## Immunoglobulin lambda constant 3 (IGLC3), Homo sapiens

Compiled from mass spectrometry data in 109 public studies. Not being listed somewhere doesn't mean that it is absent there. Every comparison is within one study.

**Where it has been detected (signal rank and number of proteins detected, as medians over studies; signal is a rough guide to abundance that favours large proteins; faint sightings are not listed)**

* bone marrow plasma cells — no. 23 of 3900 (1 study)
* liver metastasis — no. 32 of 7000 (1 study)
* head and neck squamous cell carcinoma tumor — no. 42 of 9200 (1 study)
* bronchoalveolar lavage fluid (Homo sapiens with Severe acute respiratory syndrome coronavirus 2) — no. 12 of 720 (1 study)
* feces — no. 14 of 610 (1 study)
* drain fluid — no. 27 of 1500 (1 study)
* dental plaque (microbial community with Homo sapiens) — no. 40 of 2500 (1 study)
* sonicate fluid — no. 47 of 2700 (1 study)
* platelet-rich fibrin — no. 13 of 180 (1 study)
* saliva — no. 28 of 740 (7 studies, 8 to 180)
* blood serum — no. 22 of 380 (14 studies, middle half 10 to 120)
* blood plasma — no. 21 of 330 (31 studies, middle half 12 to 52)
* vertebra — no. 100 of 5700 (1 study)
* oral squamous cell carcinoma — no. 100 of 4600 (1 study)
* melanoma — no. 120 of 6100 (2 studies, 48 to 190)
* aortic valve — no. 100 of 3800 (1 study)
* breast milk — no. 36 of 460 (1 study)
* stool — no. 33 of 370 (1 study)
* trigeminal ganglion — no. 92 of 2300 (1 study)
* mammary gland — no. 61 of 950 (1 study)
* uterine fluid — no. 110 of 2400 (1 study)
* gingival crevicular fluid — no. 68 of 880 (1 study)
* follicular fluid — no. 56 of 590 (2 studies, 18 to 94)
* feces (microbial community with Homo sapiens) — no. 140 of 3000 (1 study)
* cervix — no. 56 of 460 (1 study)
* myocardium — no. 150 of 2800 (1 study)
* thyroid — no. 120 of 1900 (1 study)
* sural nerve — no. 90 of 920 (1 study)
* cord blood plasma — no. 52 of 150 (1 study)
* colon goblet cells — no. 380 of 6800 (1 study)
* skull — no. 310 of 4200 (2 studies, 280 to 330)
* pelvis — no. 390 of 5400 (1 study)
* fibroblastic foci — no. 310 of 2700 (1 study)
* right atrium — no. 480 of 5200 (1 study)
* meninges — no. 400 of 3100 (1 study)
* left ventricle myocardium — no. 240 of 800 (1 study)
* epithelium overlying fibroblastic foci — no. 600 of 2500 (1 study)
* vertebra bone marrow — no. 940 of 5400 (1 study)
* sputum — no. 410 of 960 (1 study)
* pancreatic stroma — no. 1000 of 5300 (1 study)
* honeycomb cyst airway — no. 890 of 3500 (1 study)
* carotid artery — no. 710 of 2200 (1 study)
* skull bone marrow — no. 1200 of 4300 (1 study)
* alveoli — no. 690 of 1400 (1 study)
* dorsolateral prefrontal cortex — no. 990 of 2800 (1 study)
* pelvis bone marrow — no. 1500 of 5500 (1 study)
* exocrine pancreas parenchyma — no. 1700 of 5900 (1 study)
* small airway — no. 1200 of 2600 (1 study)
* adrenal gland — no. 2200 of 6300 (1 study)
* hepatocytes — no. 2200 of 3500 (1 study)
* pancreas — no. 3600 of 6300 (2 studies, 3100 to 4100)

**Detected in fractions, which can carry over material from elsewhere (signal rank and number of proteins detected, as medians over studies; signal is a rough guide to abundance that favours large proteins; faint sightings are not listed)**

* bone marrow, extracellular vesicles — no. 5 of 950 (1 study)
* blood plasma, extracellular vesicles — no. 15 of 690 (6 studies, 8 to 83)
* saliva, extracellular vesicles — no. 17 of 660 (3 studies, 7 to 74)
* blood serum, pH 3 detergent phase fraction — no. 8 of 140 (1 study)
* blood serum, pH 7 detergent phase fraction — no. 10 of 170 (1 study)
* blood serum, pH 3 aqueous phase fraction — no. 10 of 130 (1 study)
* platelet-rich fibrin bioink secretome, secretome — no. 11 of 130 (1 study)
* blood serum, pH 7 aqueous phase fraction — no. 13 of 170 (1 study)
* blood plasma, perchloric acid-soluble fraction — no. 29 of 660 (1 study)
* blood serum, pH 11 detergent phase fraction — no. 18 of 160 (1 study)
* lung, insoluble fraction — no. 76 of 1400 (1 study)
* blood serum, pH 11 aqueous phase fraction — no. 31 of 180 (1 study)
* endometrial tumor, extracellular vesicles — no. 76 of 900 (1 study)
* blood plasma, depleted of abundant proteins — no. 140 of 760 (6 studies, 53 to 420)
* skin, amyloid fibril extract — no. 260 of 1900 (1 study)

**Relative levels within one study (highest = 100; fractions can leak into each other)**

* vertebra 100, skull 37, pelvis 23

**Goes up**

* lesional psoriasis skin vs healthy control skin, in laser-microdissected inner epidermis (excluding stratum corneum) of human skin biopsies: 2.7-fold (n=8)

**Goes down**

* third trimester vs first trimester, unassisted conception, in blood plasma of women with a live birth after infertility: 2.2-fold (n=4)
* primary colorectal carcinoma vs normal adjacent mucosa, in colon tissue of patients with metastatic colorectal cancer: 4.5-fold (n=4)

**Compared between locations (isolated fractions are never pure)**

* extracellular vesicles vs neat plasma, in Homo sapiens blood plasma: 2.2-fold higher (n=2, technical repeats)
* cerebrospinal fluid vs blood plasma, medulloblastoma patients, in Homo sapiens extracellular vesicles: 2.8-fold lower (n=3)
* dermal interstitial fluid vs blood plasma, in Homo sapiens: 47-fold lower (n=5)
* fibroblastic foci vs IPF alveoli, in laser-capture microdissected formalin-fixed lung tissue from humans: 2-fold higher (n=12)
* skull vs vertebra, in Homo sapiens: 2.5-fold lower (n=15)